**Arabidopsis thaliana KIN13A – Kinesin-like protein KIN-13A**

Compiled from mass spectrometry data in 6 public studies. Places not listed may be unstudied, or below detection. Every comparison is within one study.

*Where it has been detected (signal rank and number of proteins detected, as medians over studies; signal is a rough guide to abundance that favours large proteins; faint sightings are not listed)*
- root; #3300 of 7100 (4 studies, 2200 to 4400)
- whole plant; #7100 of 10000 (1 study)

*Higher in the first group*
- Arabidopsis thaliana Col-0 plants | nitrogen starvation vs control with nitrogen | 15x (n=4)

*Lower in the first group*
- Arabidopsis thaliana plants | nitrogen starvation vs control with nitrogen, in atg7 knockout | 6.5x (n=4)